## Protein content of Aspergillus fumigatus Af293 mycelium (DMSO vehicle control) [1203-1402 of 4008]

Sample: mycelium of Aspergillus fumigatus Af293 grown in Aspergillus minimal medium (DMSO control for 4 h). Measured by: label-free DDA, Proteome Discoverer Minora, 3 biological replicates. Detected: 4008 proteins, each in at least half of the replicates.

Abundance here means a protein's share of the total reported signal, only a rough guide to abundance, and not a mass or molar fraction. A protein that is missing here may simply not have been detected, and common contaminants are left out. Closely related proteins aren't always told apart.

Afu3g14230 (Putative BAR adaptor protein: calcium induced): 94 ppm; Afu4g07030 (Transcript up-regulated in conidia exposed to neutrophils): 94 ppm; Afu2g15840: 94 ppm; Afu1g03740 (Ortholog(s) have role in protein targeting to vacuole): 94 ppm; Afu3g09740: 93 ppm; Afu2g10855 (Ortholog(s) have role in adenine biosynthetic process): 93 ppm; Afu1g04280: 93 ppm; Afu2g16040 (Ortholog(s) have nucleolus localization): 93 ppm; Afu3g07710 (Has domain(s) with predicted nucleic acid binding, nucleotide binding activity): 92 ppm.
Afu8g02810 (Ortholog(s) have role in filamentous growth of a population of unicellular organisms, fungal-type cell wall organization and membrane localization): 92 ppm; Afu8g05370: 92 ppm; Afu2g06200: 92 ppm; Afu1g09690 (Ortholog(s) have 2',3'-cyclic-nucleotide 3'-phosphodiesterase activity, GTP-dependent polyribonucleotide 5'-hydroxyl-kinase activity, RNA ligase (ATP) activity): 92 ppm; Afu4g08170 (Putative succinate-semialdehyde dehydrogenase): 92 ppm; Afu3g06010 (Ortholog(s) have rRNA (pseudouridine) methyltransferase activity): 92 ppm; Afu3g08900 (Putative tubulin-specific chaperone c): 91 ppm; Afu2g05450 (Mitochondrial NADH dehydrogenase involved in oxidative phosphorylation): 91 ppm; Afu4g00430: 91 ppm.
Afu1g11450: 91 ppm; Afu7g05460 (Ortholog(s) have nucleolus localization): 91 ppm; Afu4g11290 (Ortholog(s) have peptidase activator activity, proteasome binding activity): 91 ppm; Afu2g06110 (Ortholog(s) have role in chromatin silencing at centromere, histone acetylation, histone exchange, mitotic sister chromatid biorientation and Ino80 complex,): 90 ppm; Afu5g01920: 90 ppm; Afu5g08930 (Putative isovaleryl-CoA dehydrogenase): 89 ppm; Afu1g14110 (Ortholog(s) have RNA polymerase I activity, RNA polymerase II activity, RNA polymerase III activity, RNA-directed RNA polymerase activity): 89 ppm; Afu5g14870 (Putative protein serine/threonine kinase): 89 ppm; Afu6g05310 (Ortholog(s) have nucleolus localization): 89 ppm.
Afu1g07200 (Has domain(s) with predicted catalytic activity, heme binding, oxidoreductase activity): 89 ppm; Afu8g07235: 89 ppm; Afu4g12220: 89 ppm; Afu4g08970 (PAP2 domain protein): 89 ppm; Afu5g03260 (Ortholog(s) have Golgi apparatus, endoplasmic reticulum localization): 88 ppm; Afu1g07130 (Ortholog(s) have mitochondrion localization): 88 ppm; Afu6g11360 (Ortholog(s) have mitochondrion localization): 88 ppm; Afu4g09090: 88 ppm; Afu5g02010 (Ortholog(s) have metalloendopeptidase activity): 88 ppm.
Afu3g10400 (Dolichol-phosphate mannosyltransferase with a predicted role in N- and O-linked protein glycosylation): 88 ppm; Afu1g13320: 88 ppm; Afu1g08980 (UPF0160 domain protein): 88 ppm; Afu4g11360 (Ortholog(s) have endoplasmic reticulum localization): 88 ppm; Afu2g14490 (Putative endoglucanase): 87 ppm; AfuMt00120: 87 ppm; Afu1g03060: 87 ppm; Afu4g09660 (Ortholog(s) have unfolded protein binding activity): 87 ppm; Afu3g11040 (Ortholog(s) have role in Golgi to plasma membrane transport, exocytosis and cell division site, cell tip, plasma membrane localization): 87 ppm.
Afu5g06010 (Ortholog(s) have ribosomal large subunit binding activity): 87 ppm; Afu8g00410 (Methionine aminopeptidase type II): 87 ppm; Afu8g03940 (Ortholog(s) have role in mitochondrial translation and mitochondrion localization): 87 ppm; Afu5g07710 (Ortholog(s) have role in conidium formation, microtubule cytoskeleton organization, nuclear migration and plasma membrane localization): 86 ppm; Afu4g12930: 86 ppm; Afu4g10000 (ABC multidrug transporter biofilm growth regulated): 86 ppm; Afu1g12760 (Adenylate cyclase-associated protein): 86 ppm; Afu3g13310 (Ortholog(s) have structural constituent of ribosome activity and mitochondrial membrane, mitochondrial small ribosomal subunit localization): 86 ppm; Afu1g11770: 86 ppm.
Afu1g06180 (Ortholog(s) have trimethyllysine dioxygenase activity and role in carnitine biosynthetic process): 85 ppm; Afu2g17080 (Ortholog(s) have cell cortex, peroxisome localization): 85 ppm; Afu2g10620 (Ortholog(s) have protein serine/threonine kinase activity, protein serine/threonine kinase inhibitor activity): 85 ppm; Afu6g13920 (Nicotinic acid-CoA ligase pyr1): 85 ppm; Afu6g12390 (Putative serine palmitoyltransferase with a predicted role in sphingolipid biosynthesis): 85 ppm; Afu6g08750 (Ortholog(s) have role in hyphal growth and cytosol, mitochondrion localization): 85 ppm; Afu8g01930 (Ortholog(s) have histone methyltransferase activity (H3-K9 specific) activity): 85 ppm; Afu7g01690 (Putative acetamidase): 85 ppm; Afu5g02320 (Secreted protein of unknown function): 85 ppm.
Afu3g03420 (Nonribosomal peptide synthetase 4): 85 ppm; Afu5g03520 (Immunoreactive secreted protein): 85 ppm; Afu8g00780 (Has domain(s) with predicted ATP binding, nucleoside-triphosphatase activity, nucleotide binding activity): 85 ppm; Afu4g06000 (Ortholog(s) have structural constituent of ribosome activity and mitochondrial large ribosomal subunit, mitochondrial membrane localization): 85 ppm; Afu6g13945 (Cytochrome P450 monooxygenase pyr9): 85 ppm; Afu4g12730 (Putative phosphoserine phosphatase): 84 ppm; Afu5g02610 (Has domain(s) with predicted electron carrier activity, heme binding, iron ion binding, oxidoreductase activity, acting on paired donors, wi): 84 ppm; Afu1g14830 (protein of unknown function): 84 ppm; Afu5g13865 (Ortholog(s) have ATP-dependent RNA helicase inhibitor activity, RNA binding activity): 84 ppm.
Afu2g02310 (Cortical patch protein): 84 ppm; Afu7g05430 (Ortholog(s) have role in mRNA stabilization, nuclear-transcribed mRNA catabolic process, nonsense-mediated decay and cytosol localization): 83 ppm; Afu5g03880 (Ortholog(s) have 7S RNA binding, GTPase activity, role in SRP-dependent cotranslational protein targeting to membrane and cytosol, endoplasmic reticulu): 83 ppm; Afu8g00530 (Alpha/beta hydrolase psoB): 83 ppm; Afu4g03120 (Ortholog(s) have L-lactate dehydrogenase (cytochrome) activity, role in lactate metabolic process and glyoxysome, mitochondrial intermembrane space localization): 83 ppm; Afu7g00200 (Has domain(s) with predicted transferase activity, transferring acyl groups other than amino-acyl groups activity): 83 ppm; Afu4g10240: 83 ppm; Afu5g02760 (Putative fatty acid elongase with a predicted role in fatty acid biosynthesis): 83 ppm; Afu5g11040 (Ortholog(s) have pantoate-beta-alanine ligase activity, role in pantothenate biosynthetic process and cytosol, nucleus localization): 83 ppm.
Afu1g13660 (Has domain(s) with predicted FAD binding, oxidoreductase activity and role in metabolic process): 83 ppm; Afu8g02860 (Ortholog(s) have AMP deaminase activity, role in guanine salvage, purine nucleotide metabolic process and cytosol localization): 82 ppm; Afu1g12730 (Ortholog(s) have structural constituent of ribosome activity and mitochondrial large ribosomal subunit localization): 82 ppm; AfuMt00140 (Has domain(s) with predicted NADH dehydrogenase (ubiquinone) activity and role in ATP synthesis coupled electron transport): 82 ppm; Afu3g14660: 82 ppm; Afu6g04430: 82 ppm; Afu6g13940 (Cytochrome P450 monooxygenase pyr3): 82 ppm; Afu5g04130 (Putative cyclin-dependent protein kinase): 82 ppm; Afu3g07620: 81 ppm.
Afu2g05740 (Putative Rho-type GTPase): 81 ppm; Afu7g04060: 81 ppm; Afu2g05580 (Ortholog(s) have RNA 7-methylguanosine cap binding, exoribonuclease activator activity, m7G(5')pppN diphosphatase activity): 81 ppm; Afu2g17560 (1,3,6,8-tetrahydroxynaphthalene reductase arp2): 81 ppm; Afu2g08560 (Ortholog(s) have nuclear pore localization): 80 ppm; Afu1g00470 (Betaine aldehyde dehydrogenase): 80 ppm; Afu2g10220 (Putative glycerol dehydrogenase): 80 ppm; Afu8g06550 (Putative carbonic anhydrase): 80 ppm; Afu5g08380 (Ortholog(s) have mitochondrial ribosome localization): 80 ppm.
Afu1g16660 (Ortholog(s) have cytosol localization): 80 ppm; Afu5g08550 (rho guanyl-nucleotide exchange factor): 80 ppm; Afu4g13330 (Ortholog(s) have ATP-dependent RNA helicase activity, RNA binding activity): 80 ppm; Afu1g04370: 80 ppm; Afu3g00340 (putative glycosyl hydrolase): 80 ppm; Afu5g01960 (Ortholog(s) have role in phosphate ion transport, protein maturation and endoplasmic reticulum, mitochondrion, plasma membrane localization): 80 ppm; Afu3g10130 (Ortholog(s) have extracellular region localization): 79 ppm; Afu4g06350 (Has domain(s) with predicted nucleic acid binding, nucleotide binding activity): 79 ppm; Afu4g09000 (Ortholog(s) have structural constituent of ribosome activity and mitochondrial large ribosomal subunit localization): 79 ppm.
Afu6g11620 (Formyltetrahydrofolate deformylase): 79 ppm; Afu2g14160 (Putative autophagy protein): 79 ppm; Afu1g07640 (Ortholog(s) have cytosol, nucleus localization): 79 ppm; Afu4g08940 (Ortholog(s) have mitochondrial ribosome localization): 78 ppm; Afu8g04420 (Ortholog(s) have mRNA cleavage and polyadenylation specificity factor complex localization): 78 ppm; Afu3g10110 (Electron transfer flavoprotein-ubiquinone oxidoreductase): 78 ppm; Afu2g09060: 78 ppm; Afu7g01370 (Ortholog(s) have thiosulfate sulfurtransferase activity, role in tRNA wobble position uridine thiolation and mitochondrion localization): 77 ppm; Afu5g12670 (Ortholog(s) have structural constituent of nuclear pore activity, role in nuclear pore organization and cytosol, mitotic spindle pole body, nuclear periph): 77 ppm.
Afu8g03920: 77 ppm; Afu5g15050 (Has domain(s) with predicted electron carrier activity, heme binding, iron ion binding, oxidoreductase activity, acting on paired donors, wi): 77 ppm; Afu3g10610: 77 ppm; Afu1g11390 (Has domain(s) with predicted electron carrier activity, heme binding, iron ion binding, oxidoreductase activity, acting on paired donors, wi): 77 ppm; Afu1g06110 (Ortholog(s) have cytosol, mitochondrion, nucleus localization): 77 ppm; Afu2g02250 (Ortholog(s) have allantoinase activity and role in allantoin assimilation pathway, purine nucleobase catabolic process): 77 ppm; Afu3g12080 (Ortholog(s) have enzyme regulator activity, mRNA binding activity): 77 ppm; Afu4g09810 (Protein of unknown function identified by mass spectrometry): 77 ppm; Afu3g10390 (Protein of unknown function identified by mass spectrometry): 77 ppm.
Afu2g10120 (Ortholog(s) have ATP-dependent NAD(P)H-hydrate dehydratase activity, role in nicotinamide nucleotide metabolic process and cytosol localization): 77 ppm; Afu2g06070 (Ortholog(s) have role in mRNA cis splicing, via spliceosome and U4/U6 x U5 tri-snRNP complex localization): 76 ppm; Afu7g06080 (Putative methyltransferase): 76 ppm; Afu2g06320 (Ortholog(s) have single-stranded DNA binding activity and role in DNA repair, mitotic DNA replication, premeiotic DNA replication, telomere maintenance): 76 ppm; AfuMt00070 (Ortholog of A. nidulans FGSC A4 : AN20013 and A. oryzae RIB40 : AO090002000050): 76 ppm; Afu3g07980: 76 ppm; Afu2g08600: 76 ppm; Afu5g11430 (Putative quinone oxidoreductase): 76 ppm; Afu2g10140 (Ortholog(s) have ATP-dependent 3'-5' DNA helicase activity, single-stranded DNA binding, single-stranded DNA-dependent ATP-dependent DNA helicase activity and): 76 ppm.
Afu8g03950: 76 ppm; Afu6g12070 (Flavoprotein amide oxidase (FAD)): 75 ppm; Afu2g12200 (cAMP-dependent protein kinase catalytic subunit): 75 ppm; Afu3g07310: 75 ppm; Afu8g05560 (Ortholog(s) have protein serine/threonine phosphatase activity): 75 ppm; Afu4g06790 (Ubiquinol-cytochrome c reductase complex 14 kDa protein with a predicted role in oxidative phosphorylation): 75 ppm; Afu4g07910 (Putative zinc-dependent peptidase): 75 ppm; Afu3g06040 (Ortholog(s) have mitochondrion localization): 75 ppm; Afu6g13690: 75 ppm.
Afu4g06770 (Ortholog(s) have 2 iron, 2 sulfur cluster binding, ferrous iron binding, iron-sulfur transferase activity): 75 ppm; Afu6g13230 (Ortholog(s) have mitochondrion localization): 75 ppm; Afu6g12870 (ABC iron exporter): 75 ppm; Afu5g02240 (NAD dependent epimerase/dehydratase family protein): 75 ppm; Afu2g05880 (Putative ammonium transporter): 75 ppm; Afu2g16970 (Ortholog(s) have structural constituent of ribosome activity and mitochondrial large ribosomal subunit localization): 74 ppm; Afu1g09410 (Ortholog(s) have structural constituent of ribosome activity and mitochondrial large ribosomal subunit localization): 74 ppm; Afu5g05590 (Aspartate kinase): 74 ppm; Afu4g10550 (Ortholog(s) have cytosol, nucleus localization): 74 ppm.
Afu1g05310 (Ortholog(s) have role in negative regulation of G0 to G1 transition, ribosomal small subunit biogenesis and 90S preribosome, nucleolus localization): 74 ppm; Afu7g00480 (Putative ABC transporter): 74 ppm; Afu7g03940 (Ortholog(s) have cytosol localization): 74 ppm; Afu3g09700 (Ortholog(s) have cytosol localization): 74 ppm; Afu2g09080 (Ortholog(s) have protein-arginine N5-methyltransferase activity, role in peptidyl-arginine methylation and cytosol, nucleus localization): 74 ppm; Afu4g11560: 74 ppm; Afu4g14100 (Predicted glutathione S transferase): 74 ppm; Afu2g13730 (Ortholog(s) have cytosol, nucleus localization): 74 ppm; Afu6g12860 (Ortholog(s) have mitochondrial membrane localization): 73 ppm.
Afu4g13180 (Tetratricopeptide (TPR) repeat protein, transcript induced by exposure to human airway epithelial cells): 73 ppm; Afu3g10190 (Ortholog(s) have peroxisome matrix targeting signal-1 binding, peroxisome matrix targeting signal-2 binding, protein binding, bridging activity): 73 ppm; Afu6g09307: 73 ppm; Afu2g09040 (Putative vacuolar transporter chaperone, phoB-regulated): 73 ppm; Afu2g13750 (Ortholog(s) have role in protein targeting to vacuole, vacuole organization and cytosol, nucleus localization): 73 ppm; Afu2g10450 (Ortholog(s) have prephenate dehydrogenase (NADP+) activity, role in tyrosine biosynthetic process and cytosol localization): 73 ppm; Afu3g10510 (Ortholog of A. nidulans FGSC A4 : AN4937, A. niger CBS 513.88 : An16g04450, Aspergillus wentii : Aspwe1_0169043 and Aspergillus sydowii : Aspsy1_0087654): 73 ppm; Afu5g11900 (Ortholog(s) have role in Golgi to plasma membrane protein transport and Golgi cis cisterna, cytosol localization): 73 ppm; Afu3g07870 (Galactosaminogalactan deacetylase): 73 ppm.
Afu5g06430 (Mitochondrial large ribosomal subunit L7): 73 ppm; Afu1g03490 (Has domain(s) with predicted catalytic activity, coenzyme binding activity and role in cellular metabolic process): 72 ppm; Afu6g08420 (Ortholog(s) have ubiquitin protein ligase activity): 72 ppm; Afu2g03400 (Ortholog(s) have ubiquitin-specific protease activity and role in mitochondrial fission, peroxisome fission, proteasome storage granule assem): 72 ppm; Afu1g16810 (Ortholog(s) have cytosol localization): 72 ppm; Afu3g06270: 72 ppm; Afu5g06070 (ABC multidrug transporter): 72 ppm; Afu4g03950: 72 ppm; Afu2g05000 (Ortholog(s) have aminopeptidase activity, role in proteolysis involved in cellular protein catabolic process and extracellular region localization): 72 ppm.
Afu1g15390 (Ortholog(s) have cytosol, nucleus localization): 72 ppm; Afu6g06520: 71 ppm; Afu5g13520 (Ortholog(s) have GTPase activity, role in mature ribosome assembly and cytosol localization): 71 ppm; Afu3g09550 (Calcium/calmodulin dependent protein kinase): 71 ppm; Afu5g10890: 71 ppm; Afu2g08150 (Ortholog(s) have protein tag activity, role in protein neddylation and SCF ubiquitin ligase complex, cytosol, nucleus localization): 71 ppm; Afu1g06420 (Ortholog(s) have role in cellular response to anoxia, cellular response to drug, cellular response to lithium ion and cellular response to pH, more): 71 ppm; Afu3g14030 (Putative alkaline phosphatase, phoB-regulated): 70 ppm; Afu6g07360 (Ortholog(s) have structural constituent of ribosome activity and mitochondrial small ribosomal subunit localization): 70 ppm.
Afu4g14050: 70 ppm; Afu3g01340 (Has domain(s) with predicted carbon-sulfur lyase activity and role in metabolic process): 70 ppm; Afu4g04300 (Ortholog(s) have pyridoxal phosphate binding activity and cytosol, nucleus localization): 70 ppm; Afu2g16290 (Ortholog(s) have endoplasmic reticulum localization): 70 ppm; Afu2g05490: 70 ppm; Afu6g13370 (Ortholog(s) have snoRNA binding activity): 70 ppm; Afu6g10600 (Ortholog(s) have cytosol, nucleus localization): 70 ppm; Afu8g04270 (Ortholog(s) have nucleus localization): 70 ppm; Afu1g02570 (Aspartyl-tRNA synthetase): 70 ppm.
Afu5g09330 (CipC-like, hyphal-specific protein): 69 ppm; Afu8g06440: 69 ppm.